ERVFC1-1 Endogenous retrovirus group FC1 member 1 Env polyprotein, Homo sapiens

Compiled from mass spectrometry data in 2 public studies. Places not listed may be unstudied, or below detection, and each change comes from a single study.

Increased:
* 10 mM FAC vs untreated — human Huh7 hepatoma cells — 1.8x (n=4)
* 10 mM FAC with copper vs untreated — human Huh7 hepatoma cells — 2.3x (n=4)

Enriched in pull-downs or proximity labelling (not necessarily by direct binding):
* TYK2-TurboID vs TurboID-GFP-NES, no IFN-α2 — streptavidin pull-downs of biotinylated proteins from human MRC-5/hTERT lung fibroblasts expressing TurboID fusions — 6.5x (n=3)
* TYK2-TurboID vs TurboID-GFP-NES, both with IFN-α2 for 20 min — streptavidin pull-downs of biotinylated proteins from human MRC-5/hTERT lung fibroblasts expressing TurboID fusions — 12x (n=3)
* TYK2-TurboID vs TurboID-GFP-NES, both with IFN-α2 for 120 min — streptavidin pull-downs of biotinylated proteins from human MRC-5/hTERT lung fibroblasts expressing TurboID fusions — 6.5x (n=3)